Mus musculus Haus4 – HAUS augmin-like complex subunit 4 [Q8BFT2]

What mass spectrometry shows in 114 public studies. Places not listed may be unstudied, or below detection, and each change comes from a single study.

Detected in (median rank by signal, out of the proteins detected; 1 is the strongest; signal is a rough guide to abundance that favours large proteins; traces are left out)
- IMG microglial cells	#1100 of 8300 (1 study)
- head	#1400 of 5800 (1 study)
- full-grown oocytes	#1500 of 4200 (1 study)
- mini-oocytes	#1800 of 6000 (1 study)
- spermatocytes	#2300 of 7000 (1 study)
- round spermatids	#2200 of 6100 (2 studies, 1700 to 2700)
- oocytes and preimplantation embryos	#1600 of 2600 (1 study)
- Th2 cells	#2700 of 7200 (2 studies, 2100 to 3400)
- Neuro-2a cells	#2800 of 7200 (2 studies, 1100 to 4500)
- CD8+ T cells	#2800 of 6900 (9 studies, middle half 2600 to 3600)
- embryo	#2500 of 5400 (2 studies, 1800 to 3100)
- oocytes	#2300 of 4800 (2 studies, 2200 to 2500)
- blastocyst	#2500 of 5200 (2 studies, 1300 to 3600)
- hematopoietic progenitor cells	#2900 of 6600 (1 study)
- spermatogonia	#2700 of 5900 (2 studies, 2300 to 3200)
- E0771 cells	#2800 of 6000 (1 study)
- blood progenitor cells	#3300 of 8300 (1 study)
- bone marrow-derived macrophages	#3100 of 7000 (2 studies, 2900 to 3200)
- iKras PDAC cells	#2700 of 5100 (1 study)
- spinal cord stem cell cultures	#3300 of 7700 (1 study)
- MH22a cells	#3000 of 6300 (1 study)
- MII oocytes	#2900 of 5200 (2 studies, 2700 to 3100)
- preCFU-E bone marrow progenitors	#2700 of 4400 (1 study)
- retinal progenitor cells	#2800 of 4700 (1 study)
- late 1-cell embryo	#3000 of 5200 (2 studies, 2900 to 3100)
- somites	#3600 of 7500 (1 study)
- B16-F10 cells	#3600 of 7400 (1 study)
- posterior presomitic mesoderm	#3600 of 7400 (1 study)
- embryonic stem cells	#3200 of 5600 (15 studies, middle half 2800 to 3600)
- BV-2 cells	#3700 of 7100 (2 studies, 2700 to 4600)
- ML-1 cells	#3700 of 7000 (1 study)
- anterior presomitic mesoderm	#3800 of 7500 (1 study)
- cytotoxic T cells	#3600 of 6800 (3 studies, 3500 to 3700)
- testis	#3800 of 7200 (5 studies, 3200 to 5500)
- lymph node T cells	#3800 of 7000 (1 study)
- B16 cells	#3400 of 5600 (1 study)
- late 2-cell embryo	#3300 of 5200 (2 studies, 3200 to 3400)
- AML cells	#3500 of 5600 (1 study)
- embryonic fibroblasts	#3800 of 6800 (12 studies, middle half 3500 to 4400)
- CD4+ T cells	#3900 of 7100 (4 studies, 3600 to 4900)
- embryo head	#4000 of 7400 (1 study)
- NIH-3T3 cells	#3800 of 6800 (2 studies, 3300 to 4400)
- pluripotent stem cells	#3900 of 7000 (1 study)
- mIMCD3 cells	#3500 of 5500 (1 study)
- gastruloids	#3400 of 5000 (1 study)
- immortalized macrophages	#3300 of 4900 (1 study)
- N9 microglia	#3800 of 6300 (1 study)
- B cells	#4000 of 7000 (2 studies, 3500 to 4500)
- T cells	#4000 of 6800 (2 studies, 4000 to 4100)
- NSC-34 cells	#3900 of 6300 (1 study)
- activated B cells	#4400 of 7800 (2 studies, 4000 to 4900)
- C2C12 cells	#4400 of 7200 (1 study)
- Th17 cells	#4100 of 6000 (1 study)
- LM3 cells	#4000 of 5800 (1 study)
- Hepa 1-6 cells	#4200 of 6100 (2 studies, 3100 to 5200)
- tenocytes	#4300 of 6200 (1 study)
- bone marrow inflammatory monocytes	#4500 of 6700 (1 study)
- thymus	#5000 of 7900 (2 studies, 4600 to 5300)
- MIN6 cells	#5100 of 8300 (1 study)
- colon epithelial cells	#5300 of 7700 (1 study)
- glomeruli	#6000 of 9700 (1 study)

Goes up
- LPS + IL-4 stimulation vs naive [primary B cells from mouse lymph nodes, activated in culture]: 3x (n=3)
- anti-CD40 + IL-4 (40 h) vs naive [B cells purified from lymph nodes of adult C57BL/6 mice]: 1.9x (n=3)
- anti-IgM (40 h) vs naive [B cells purified from lymph nodes of adult C57BL/6 mice]: 2.2x (n=3)
- anti-IgM + anti-CD40 (40 h) vs naive [B cells purified from lymph nodes of adult C57BL/6 mice]: 2.3x (n=3)
- anti-IgM + anti-CD40 + IL-4 (40 h) vs naive [B cells purified from lymph nodes of adult C57BL/6 mice]: 2.3x (n=3)
- anti-IgM + IL-4 (40 h) vs naive [B cells purified from lymph nodes of adult C57BL/6 mice]: 2.3x (n=3)
- leukemia with homozygous mutant IL7R vs control pro/pre-B cells [sorted CD45-intermediate B220-intermediate IgM-negative pro- and pre-B cell precursors from bone marrow of mice]: 1.5x (n=3)
- CD3/CD28 stimulation for 48 h vs not stimulated, Foxk1 knockout [CD8+ T cells from wild-type mice]: 2.1x (n=4)
- day 3 vs day 0 of reprogramming, CYLD-deficient [mouse embryonic fibroblasts and early iPSC colonies during reprogramming with Yamanaka factors]: 1.5x (n=3)
- high-fat diet vs normal chow diet [liver of mice]: 2.2x (n=8)

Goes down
- midostaurin (100 nM, 24 h) vs untreated [subcellular fractions of mouse Ba/F3 cells expressing FLT3-ITD in the juxtamembrane domain]: 1.9x (n=3)
- Compound 27 Elovl1 inhibitor (7 days) vs vehicle [membrane fraction of bone marrow cells from INR leukemic mice co-cultured with bone marrow endothelial cells]: 1.6x (n=3)
- serum/LIF steady state vs 2iL ground state [mouse E14Tg2a embryonic stem cells]: 1.6x (n=3)
- extracellular Kdo2-lipid A (1 ng/mL, 24 h) vs untreated [immortalized bone-marrow-derived macrophages from mice]: 2.7x (n=3)
- Pam3CSK4 priming then transfected lipid IVa vs untreated [immortalized bone-marrow-derived macrophages from mice]: 3.1x (n=3)
- osmotic stress (sucrose 450 mosm/L, 24 h) vs control medium, both mock transfected [mouse embryonic fibroblast (MEF) cells]: 1.9x (n=5)
- CpG vs mock [MutuDC dendritic cell line from mouse]: 1.7x (n=3)
- Pkp2 conditional knockout vs control [right ventricle of mice]: 2.2x (n=5)
- zygotene vs leptotene spermatocytes [sorted male germ cells from mouse testis]: 1.5x (n=3)
- NHWD870 (4 mg/kg, 3 weeks) vs untreated [testis of six-week-old male C57 mice]: 1.3x (n=3)